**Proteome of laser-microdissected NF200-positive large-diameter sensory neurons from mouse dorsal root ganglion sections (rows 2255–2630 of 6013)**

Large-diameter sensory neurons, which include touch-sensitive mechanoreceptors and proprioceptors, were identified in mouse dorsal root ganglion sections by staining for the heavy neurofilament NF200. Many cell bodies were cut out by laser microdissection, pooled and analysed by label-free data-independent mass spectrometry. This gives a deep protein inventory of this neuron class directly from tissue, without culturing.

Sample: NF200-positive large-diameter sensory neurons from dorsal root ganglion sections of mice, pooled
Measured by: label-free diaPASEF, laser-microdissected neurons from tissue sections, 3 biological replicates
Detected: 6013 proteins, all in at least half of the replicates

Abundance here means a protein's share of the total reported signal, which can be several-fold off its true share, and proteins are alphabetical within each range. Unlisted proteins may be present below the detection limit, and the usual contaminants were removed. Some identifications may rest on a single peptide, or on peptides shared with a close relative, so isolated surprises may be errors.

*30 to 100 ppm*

| gene name | name |
| --- | --- |
| A1bg | Alpha-1B-glycoprotein |
| Abhd3 | Phospholipase ABHD3 |
| Abi1 | Abl interactor 1 |
| Ablim1 | Actin-binding LIM protein 1 |
| Acad9 | Complex I assembly factor ACAD9, mitochondrial |
| Ache | Acetylcholinesterase |
| Aco1 | Cytoplasmic aconitate hydratase |
| Acot1 | Acyl-coenzyme A thioesterase 1 |
| Actl6a | Actin-like protein 6A |
| Actn1 | Alpha-actinin-1 |
| Adam3 | A disintegrin and metallopeptidase domain 3 |
| Add2 | Beta-adducin |
| Ado | 2-aminoethanethiol dioxygenase |
| Adprh | ADP-ribosylhydrolase ARH1 |
| Ag2 | Uncharacterized protein C11orf96 homolog |
| Agap3 | Arf-GAP with GTPase, ANK repeat and PH domain-containing protein 3 |
| Ago2 | Protein argonaute-2 |
| Agpat3 | 1-acyl-sn-glycerol-3-phosphate acyltransferase gamma |
| Akap6 | A kinase (PRKA) anchor protein 6 |
| Akap8 | A-kinase anchor protein 8 |
| Akr1e2 | 1,5-anhydro-D-fructose reductase |
| Aldh18a1 | Delta-1-pyrroline-5-carboxylate synthase |
| Ankmy2 | Ankyrin repeat and MYND domain-containing protein 2 |
| Arfgef3 | Brefeldin A-inhibited guanine nucleotide-exchange protein 3 |
| Arfip2 | Arfaptin-2 |
| Arhgap35 | Rho GTPase-activating protein 35 |
| Arhgef12 | Rho guanine nucleotide exchange factor 12 |
| Armc1 | Armadillo repeat-containing protein 1 |
| Arpc5l | Actin-related protein 2/3 complex subunit 5-like protein |
| Atad3a | ATPase family AAA domain-containing protein 3A |
| Atl2 | Atlastin-2 |
| Atox1 | Copper transport protein ATOX1 |
| Atp6v1d | V-type proton ATPase subunit D |
| Atp8a2 | Phospholipid-transporting ATPase IB |
| Bin1 | Myc box-dependent-interacting protein 1 |
| Birc6 | Dual E2 ubiquitin-conjugating enzyme/E3 ubiquitin-protein ligase BIRC6 |
| Bles03 | UPF0696 protein C11orf68 homolog |
| Brcc3 | Lys-63-specific deubiquitinase BRCC36 |
| Cacnb4 | Voltage-dependent L-type calcium channel subunit beta-4 |
| Cad | Multifunctional protein CAD |
| Cadm3 | Cell adhesion molecule 3 |
| Camk1d | Calcium/calmodulin-dependent protein kinase type 1D |
| Capn5 | Calpain-5 |
| Cbr4 | 3-oxoacyl-[acyl-carrier-protein] reductase |
| Cbx5 | Chromobox protein homolog 5 |
| Cc2d1b | Coiled-coil and C2 domain-containing protein 1B |
| Cct6b | T-complex protein 1 subunit zeta-2 |
| Cd99 | CD99 antigen |
| Cdc34 | Ubiquitin-conjugating enzyme E2 R1 |
| Cdk9 | Cyclin-dependent kinase 9 |
| Cdkn1b | Cyclin-dependent kinase inhibitor 1B |
| Celf1 | CUGBP Elav-like family member 1 |
| Cfh | Complement factor H |
| Chp1 | Calcineurin B homologous protein 1 |
| Ciapin1 | Anamorsin |
| Ckap5 | Cytoskeleton-associated protein 5 |
| Cmtr1 | Cap-specific mRNA (nucleoside-2'-O-)-methyltransferase 1 |
| Cog6 | Conserved oligomeric Golgi complex subunit 6 |
| Col11a1 | Collagen alpha-1(XI) chain |
| Commd10 | COMM domain-containing protein 10 |
| Commd2 | COMM domain-containing protein 2 |
| Commd7 | COMM domain-containing protein 7 |
| Commd9 | COMM domain-containing protein 9 |
| Cox20 | Cytochrome c oxidase assembly protein COX20, mitochondrial |
| Cpne1 | Copine-1 |
| Cpsf2 | Cleavage and polyadenylation specificity factor subunit 2 |
| Crkl | Crk-like protein |
| Csdc2 | Cold shock domain-containing protein C2 |
| Csnk2a2 | Casein kinase II subunit alpha' |
| Cspg4 | Chondroitin sulfate proteoglycan 4 |
| Ctnnd2 | Catenin delta-2 |
| Cyp2d22 | Cytochrome P450 |
| Deptor | DEP domain-containing mTOR-interacting protein |
| Dgkz | Diacylglycerol kinase zeta |
| Dhx29 | ATP-dependent RNA helicase DHX29 |
| Dip2a | Disco-interacting protein 2 homolog A |
| Dnajb6 | DnaJ homolog subfamily B member 6 |
| Dnajc13 | DnaJ heat shock protein family (Hsp40) member C13 |
| Dnajc19 | Mitochondrial import inner membrane translocase subunit TIM14 |
| Dnajc5 | DnaJ homolog subfamily C member 5 |
| Dnajc8 | DnaJ homolog subfamily C member 8 |
| Dnajc9 | DnaJ homolog subfamily C member 9 |
| Dock11 | Dedicator of cytokinesis protein 11 |
| Dock7 | Dedicator of cytokinesis protein 7 |
| Dsp | Desmoplakin |
| Ecsit | Evolutionarily conserved signaling intermediate in Toll pathway, mitochondrial |
| Ehd1 | EH domain-containing protein 1 |
| Eif2b3 | Eukaryotic translation initiation factor 2B, subunit 3 |
| Eipr1 | EARP and GARP complex-interacting protein 1 |
| Elmo1 | Engulfment and cell motility protein 1 |
| Eps15 | Epidermal growth factor receptor substrate 15 |
| Ergic2 | Endoplasmic reticulum-Golgi intermediate compartment protein 2 |
| Erlin1 | Erlin-1 |
| Etf1 | Eukaryotic peptide chain release factor subunit 1 |
| Ethe1 | Persulfide dioxygenase ETHE1, mitochondrial |
| Evi5l | Ecotropic viral integration site 5 like |
| Exoc3 | Exocyst complex component 3 |
| Fam120c | Constitutive coactivator of PPAR-gamma-like protein 2 |
| Fam210a | Protein FAM210A |
| Fam98b | Protein FAM98B |
| Far1 | Fatty acyl-CoA reductase 1 |
| Fdft1 | Squalene synthase |
| Fgf13 | Fibroblast growth factor 13 |
| Fhip2a | FHF complex subunit HOOK interacting protein 2A |
| Fxyd2 | Sodium/potassium-transporting ATPase subunit gamma |
| Galm | Galactose mutarotase |
| Gapvd1 | GTPase-activating protein and VPS9 domain-containing protein 1 |
| Gbe1 | 1,4-alpha-glucan-branching enzyme |
| Gdap2 | Ganglioside-induced differentiation-associated protein 2 |
| Gemin5 | Gem-associated protein 5 |
| Get1 | Guided entry of tail-anchored proteins factor 1 |
| Gga1 | ADP-ribosylation factor-binding protein GGA1 |
| Gga2 | ADP-ribosylation factor-binding protein GGA2 |
| Gigyf2 | GRB10-interacting GYF protein 2 |
| Gng12 | Guanine nucleotide-binding protein G(I)/G(S)/G(O) subunit gamma-12 |
| Gng3 | Guanine nucleotide-binding protein G(I)/G(S)/G(O) subunit gamma-3 |
| Gns | N-acetylglucosamine-6-sulfatase |
| Golga3 | Golgin subfamily A member 3 |
| Gpsm1 | G-protein-signaling modulator 1 |
| Gpt2 | Alanine aminotransferase 2 |
| Grk2 | Beta-adrenergic receptor kinase 1 |
| Gsk3a | Glycogen synthase kinase-3 alpha |
| Gskip | GSK3B-interacting protein |
| Gtf2i | General transcription factor II-I |
| Hcfc1 | Host cell factor 1 |
| Hcn2 | Potassium/sodium hyperpolarization-activated cyclic nucleotide-gated channel 2 |
| Hdgfl3 | Hepatoma-derived growth factor-related protein 3 |
| Hecw1 | E3 ubiquitin-protein ligase HECW1 |
| Hexa | Beta-hexosaminidase subunit alpha |
| Hexim1 | Protein HEXIM1 |
| Hmgcr | 3-hydroxy-3-methylglutaryl-coenzyme A reductase |
| Iap | IgE-binding protein |
| Ilkap | Integrin-linked kinase-associated serine/threonine phosphatase 2C |
| Impact | Protein IMPACT |
| Impdh1 | Inosine-5'-monophosphate dehydrogenase 1 |
| Impdh2 | Inosine-5'-monophosphate dehydrogenase 2 |
| Inf2 | Inverted formin-2 |
| Iqgap1 | Ras GTPase-activating-like protein IQGAP1 |
| Isca2 | Iron-sulfur cluster assembly 2 homolog, mitochondrial |
| Itfg1 | T-cell immunomodulatory protein |
| Itga3 | Integrin alpha-3 |
| Itga6 | Integrin alpha-6 |
| Itgav | Integrin alpha-V |
| Itgb4 | Integrin beta-4 |
| Itm2c | Integral membrane protein 2C |
| Itsn2 | Intersectin-2 |
| Jagn1 | Protein jagunal homolog 1 |
| Jakmip1 | Janus kinase and microtubule-interacting protein 1 |
| Kcnj10 | ATP-sensitive inward rectifier potassium channel 10 |
| Kiaa2013 | Uncharacterized protein KIAA2013 |
| Kif1b | Kinesin-like protein KIF1B |
| Ldlr | Low-density lipoprotein receptor |
| Lemd3 | Inner nuclear membrane protein Man1 |
| Lgals3bp | Galectin-3-binding protein |
| Lgals9 | Galectin-9 |
| Lias | Lipoyl synthase, mitochondrial |
| Lifr | Leukemia inhibitory factor receptor |
| Lsm14b | Protein LSM14 homolog B |
| Lsm3 | U6 snRNA-associated Sm-like protein LSm3 |
| Lsm7 | U6 snRNA-associated Sm-like protein LSm7 |
| Luc7l | Putative RNA-binding protein Luc7-like 1 |
| Luc7l3 | Luc7-like protein 3 |
| Macroh2a2 | Core histone macro-H2A.2 |
| Magi1 | Membrane-associated guanylate kinase, WW and PDZ domain-containing protein 1 |
| Magoh | Protein mago nashi homolog |
| Mast1 | Microtubule-associated serine/threonine-protein kinase 1 |
| Mcam | Cell surface glycoprotein MUC18 |
| Mccc2 | Methylcrotonoyl-CoA carboxylase beta chain, mitochondrial |
| Mcfd2 | Multiple coagulation factor deficiency protein 2 homolog |
| Mcrip1 | Mapk-regulated corepressor-interacting protein 1 |
| Metap1 | Methionine aminopeptidase 1 |
| Mgll | Monoglyceride lipase |
| Mink1 | Misshapen-like kinase 1 |
| Mpp2 | MAGUK p55 subfamily member 2 |
| Mpst | 3-mercaptopyruvate sulfurtransferase |
| Mrpl18 | Large ribosomal subunit protein uL18m |
| Mrpl4 | Large ribosomal subunit protein uL4m |
| Mrpl41 | Large ribosomal subunit protein mL41 |
| Mrps10 | Small ribosomal subunit protein uS10m |
| Mrps16 | Small ribosomal subunit protein bS16m |
| Mrps30 | Large ribosomal subunit protein mL65 |
| Mrrf | Ribosome-recycling factor, mitochondrial |
| Msrb2 | Methionine-R-sulfoxide reductase B2, mitochondrial |
| Mt-Cyb | Cytochrome b |
| Mta2 | Metastasis-associated protein MTA2 |
| Mterf2 | Transcription termination factor 2, mitochondrial |
| Mtfr1l | Mitochondrial fission regulator 1-like |
| Mthfd1 | C-1-tetrahydrofolate synthase, cytoplasmic |
| Naxd | ATP-dependent (S)-NAD(P)H-hydrate dehydratase |
| Nck1 | SH2/SH3 adapter protein Nck1 |
| Nckipsd | NCK-interacting protein with SH3 domain |
| Ndel1 | Nuclear distribution protein nudE-like 1 |
| Ndufa6 | NADH dehydrogenase [ubiquinone] 1 alpha subcomplex subunit 6 |
| Ndufaf3 | NADH dehydrogenase [ubiquinone] 1 alpha subcomplex assembly factor 3 |
| Nexn | Nexilin |
| Nrdc | Nardilysin |
| Nudcd3 | NudC domain-containing protein 3 |
| Numa1 | Nuclear mitotic apparatus protein 1 |
| Nup35 | Nucleoporin NUP35 |
| Oplah | 5-oxoprolinase |
| Os9 | Protein OS-9 |
| Ostf1 | Osteoclast-stimulating factor 1 |
| Pacs2 | Phosphofurin acidic cluster sorting protein 2 |
| Pak1ip1 | p21-activated protein kinase-interacting protein 1 |
| Parvb | Beta-parvin |
| Pde1c | Dual specificity calcium/calmodulin-dependent 3',5'-cyclic nucleotide phosphodiesterase 1C |
| Pdia5 | Protein disulfide-isomerase A5 |
| Pdlim4 | PDZ and LIM domain protein 4 |
| Pdpr | Pyruvate dehydrogenase phosphatase regulatory subunit, mitochondrial |
| Pef1 | Peflin |
| Pex5 | Peroxisomal targeting signal 1 receptor |
| Pex5l | PEX5-related protein |
| Phospho1 | Phosphoethanolamine/phosphocholine phosphatase |
| Pigt | GPI-anchor transamidase component PIGT |
| Pip4k2c | Phosphatidylinositol 5-phosphate 4-kinase type-2 gamma |
| Pip4p1 | Type 1 phosphatidylinositol 4,5-bisphosphate 4-phosphatase |
| Pip4p2 | Type 2 phosphatidylinositol 4,5-bisphosphate 4-phosphatase |
| Pir | Pirin |
| Pja1 | E3 ubiquitin-protein ligase Praja-1 |
| Pla2g7 | Platelet-activating factor acetylhydrolase |
| Plekha6 | Pleckstrin homology domain-containing family A member 6 |
| Pls1 | Plastin-1 |
| Pnn | Pinin |
| Polr1c | DNA-directed RNA polymerases I and III subunit RPAC1 |
| Polr2b | DNA-directed RNA polymerase II subunit RPB2 |
| Ppfia3 | Liprin-alpha-3 |
| Ppif | Peptidyl-prolyl cis-trans isomerase F, mitochondrial |
| Ppil1 | Peptidyl-prolyl cis-trans isomerase-like 1 |
| Ppip5k2 | Inositol hexakisphosphate and diphosphoinositol-pentakisphosphate kinase 2 |
| Ppm1l | Protein phosphatase 1L |
| Ppp1r18 | Phostensin |
| Ppp1r9b | Neurabin-2 |
| Ppp5c | Serine/threonine-protein phosphatase 5 |
| Prmt3 | Protein arginine N-methyltransferase 3 |
| Prmt8 | Protein arginine N-methyltransferase 8 |
| Prpf31 | U4/U6 small nuclear ribonucleoprotein Prp31 |
| Prpf38b | Pre-mRNA-splicing factor 38B |
| Prpf6 | Pre-mRNA-processing factor 6 |
| Prune1 | Exopolyphosphatase PRUNE1 |
| Psmb3 | Proteasome subunit beta type-3 |
| Ptpmt1 | Phosphatidylglycerophosphatase and protein-tyrosine phosphatase 1 |
| Pycr3 | Pyrroline-5-carboxylate reductase 3 |
| Rab3c | Ras-related protein Rab-3C |
| Rabgap1 | Rab GTPase-activating protein 1 |
| Rad23a | UV excision repair protein RAD23 homolog A |
| Rad50 | DNA repair protein RAD50 |
| Ralgapb | Ral GTPase-activating protein subunit beta |
| Ranbp2 | E3 SUMO-protein ligase RanBP2 |
| Rap1a | Ras-related protein Rap-1A |
| Rbm10 | RNA-binding protein 10 |
| Rbp1 | Retinol-binding protein 1 |
| Rcn1 | Reticulocalbin-1 |
| Rgs10 | Regulator of G-protein signaling 10 |
| Rims3 | Regulating synaptic membrane exocytosis protein 3 |
| Rmdn3 | Regulator of microtubule dynamics protein 3 |
| Rnf170 | E3 ubiquitin-protein ligase RNF170 |
| Rpa2 | Replication protein A 32 kDa subunit |
| Rph3a | Rabphilin-3A |
| Rps6ka5 | Ribosomal protein S6 kinase alpha-5 |
| Rraga | Ras-related GTP-binding protein A |
| Rtl8b | CAAX box 1 homolog A (Human) |
| Rwdd1 | RWD domain-containing protein 1 |
| S100a4 | Protein S100-A4 |
| Sacs | Sacsin |
| Sbspon | Somatomedin-B and thrombospondin type-1 domain-containing protein |
| Sdhaf4 | Succinate dehydrogenase assembly factor 4, mitochondrial |
| Sdr39u1 | Epimerase family protein SDR39U1 |
| Selenot | Thioredoxin reductase-like selenoprotein T |
| Sepsecs | O-phosphoseryl-tRNA(Sec) selenium transferase |
| Sestd1 | SEC14 domain and spectrin repeat-containing protein 1 |
| Sez6l2 | Seizure 6-like protein 2 |
| Sf3b4 | Splicing factor 3B subunit 4 |
| Sf3b5 | Splicing factor 3B subunit 5 |
| Sf3b6 | Splicing factor 3B subunit 6 |
| Sh3bgrl2 | SH3 domain-binding glutamic acid-rich-like protein 2 |
| Sh3glb1 | Endophilin-B1 |
| Sirt2 | NAD-dependent protein deacetylase sirtuin-2 |
| Slc25a10 | Mitochondrial dicarboxylate carrier |
| Slc6a15 | Sodium-dependent neutral amino acid transporter B(0)AT2 |
| Slc7a2 | Cationic amino acid transporter 2 |
| Slmap | Sarcolemmal membrane-associated protein |
| Smarcb1 | SWI/SNF-related matrix-associated actin-dependent regulator of chromatin subfamily B member 1 |
| Smc3 | Structural maintenance of chromosomes protein 3 |
| Smim20 | Small integral membrane protein 20 |
| Smu1 | WD40 repeat-containing protein SMU1 |
| Snap29 | Synaptosomal-associated protein 29 |
| Snrpa | U1 small nuclear ribonucleoprotein A |
| Snrpf | Small nuclear ribonucleoprotein F |
| Snx16 | Sorting nexin-16 |
| Snx17 | Sorting nexin-17 |
| Son | Protein SON |
| Sort1 | Sortilin |
| Sos1 | Son of sevenless homolog 1 |
| Srgap1 | SLIT-ROBO Rho GTPase-activating protein 1 |
| Srgap3 | SLIT-ROBO Rho GTPase-activating protein 3 |
| Srsf4 | Serine/arginine-rich splicing factor 4 |
| Ssbp1 | Single-stranded DNA-binding protein, mitochondrial |
| Stk24 | Serine/threonine-protein kinase 24 |
| Strbp | Spermatid perinuclear RNA-binding protein |
| Sts | Steryl-sulfatase |
| Stxbp5 | Syntaxin-binding protein 5 |
| Supt16h | FACT complex subunit SPT16 |
| Supt5h | Transcription elongation factor SPT5 |
| Swi5 | DNA repair protein SWI5 homolog |
| Sybu | Syntabulin |
| Taco1 | Translational activator of cytochrome c oxidase 1 |
| Tapbp | Tapasin |
| Tbc1d10b | TBC1 domain family member 10B |
| Tbc1d9b | TBC1 domain family member 9B |
| Tbl2 | Transducin beta-like protein 2 |
| Tcf25 | Ribosome quality control complex subunit TCF25 |
| Tgoln1 | Trans-Golgi network integral membrane protein 1 |
| Thumpd1 | THUMP domain-containing protein 1 |
| Timm10 | Mitochondrial import inner membrane translocase subunit Tim10 |
| Timm44 | Mitochondrial import inner membrane translocase subunit TIM44 |
| Timm8a1 | Mitochondrial import inner membrane translocase subunit Tim8 A |
| Timm8b | Mitochondrial import inner membrane translocase subunit Tim8 B |
| Tmed3 | Transmembrane emp24 domain-containing protein 3 |
| Tmem167a | Protein kish-A |
| Tmem201 | Transmembrane protein 201 |
| Tmem63b | Mechanosensitive cation channel TMEM63B |
| Tmod1 | Tropomodulin-1 |
| Tonsl | Tonsoku-like protein |
| Tpcn1 | Two pore calcium channel protein 1 |
| Tpm4 | Tropomyosin alpha-4 chain |
| Trappc3l | Trafficking protein particle complex subunit 3-like protein |
| Trarg1 | Trafficking regulator of GLUT4 1 |
| Trim16 | Tripartite motif-containing protein 16 |
| Trim9 | E3 ubiquitin-protein ligase TRIM9 |
| Trio | Triple functional domain protein |
| Trip11 | Thyroid hormone receptor interactor 11 |
| Trmt112 | Multifunctional methyltransferase subunit TRM112-like protein |
| Tsn | Translin |
| Ttc39b | Tetratricopeptide repeat protein 39B |
| Tuba8 | Tubulin alpha-8 chain |
| Tusc3 | Dolichyl-diphosphooligosaccharide--protein glycosyltransferase subunit TUSC3 |
| Twf1 | Twinfilin-1 |
| Txn2 | Thioredoxin, mitochondrial |
| Txndc15 | Thioredoxin domain-containing protein 15 |
| Uap1l1 | UDP-N-acetylhexosamine pyrophosphorylase-like protein 1 |
| Ubash3b | Ubiquitin-associated and SH3 domain-containing protein B |
| Ube2k | Ubiquitin-conjugating enzyme E2 K |
| Ube2r2 | Ubiquitin-conjugating enzyme E2 R2 |
| Ube2z | Ubiquitin-conjugating enzyme E2 Z |
| Ube3a | Ubiquitin-protein ligase E3A |
| Ubl5 | Ubiquitin-like protein 5 |
| Uck2 | Uridine-cytidine kinase 2 |
| Unc45a | Protein unc-45 homolog A |
| Uprt | Uracil phosphoribosyltransferase homolog |
| Uros | Uroporphyrinogen-III synthase |
| Use1 | Vesicle transport protein USE1 |
| Usp35 | ubiquitinyl hydrolase 1 |
| Usp8 | Ubiquitin carboxyl-terminal hydrolase 8 |
| Utrn | Utrophin |
| Vamp1 | Vesicle-associated membrane protein 1 |
| Vamp2 | Vesicle-associated membrane protein 2 |
| Vasp | Vasodilator-stimulated phosphoprotein |
| Vgf | Neurosecretory protein VGF |
| Vmp1 | Vacuole membrane protein 1 |
| Vps18 | Vacuolar protein sorting-associated protein 18 homolog |
| Wdfy1 | WD repeat and FYVE domain-containing protein 1 |
| Wdr18 | WD repeat-containing protein 18 |
| Wdr37 | WD repeat-containing protein 37 |
| Wdr54 | WD repeat-containing protein 54 |
| Wdr7 | WD repeat-containing protein 7 |
| Wipf3 | WAS/WASL-interacting protein family member 3 |
| Wipi2 | WD repeat domain phosphoinositide-interacting protein 2 |
| Wrnip1 | ATPase WRNIP1 |
| Ylpm1 | YLP motif-containing protein 1 |
| Yme1l1 | ATP-dependent zinc metalloprotease YME1L1 |
| Ypel5 | Protein yippee-like 5 |
| Zc3h15 | Zinc finger CCCH domain-containing protein 15 |
| Zfp119a | Zinc finger protein 959 |
| Zfyve27 | Protrudin |
| Zwint | Outer kinetochore KNL1 complex subunit ZWINT |
| Zyg11b | Protein zyg-11 homolog B |